== SPAC6F12.06 (Rho GDP-dissociation inhibitor) in Schizosaccharomyces pombe ==

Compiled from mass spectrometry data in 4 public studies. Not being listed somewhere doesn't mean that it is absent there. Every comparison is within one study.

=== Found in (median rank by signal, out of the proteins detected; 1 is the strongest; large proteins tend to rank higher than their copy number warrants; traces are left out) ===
cultured cells	#1400 of 2400 (3 studies, 730 to 1600)

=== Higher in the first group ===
fission yeast p41-nmt1:slp1 cells grown in EMM; thiamine (3 h, slp1 repression) vs no thiamine (3 h): 1.6x (n=4)
fission yeast p41-nmt1:slp1 cells grown in EMM; thiamine (4 h, slp1 repression) vs 0 h: 1.6x (n=4)
fission yeast p41-nmt1:slp1 cells grown in EMM; thiamine (5 h, slp1 repression) vs 0 h: 1.7x (n=4)
fission yeast p41-nmt1:slp1 cells grown in EMM; thiamine (6 h, slp1 repression) vs 0 h: 1.8x (n=4)
culture medium of Schizosaccharomyces pombe cells grown in defined synthetic medium for 12 h; phosphate starvation for 12 h vs phosphate-replete medium: 3.8x (n=3)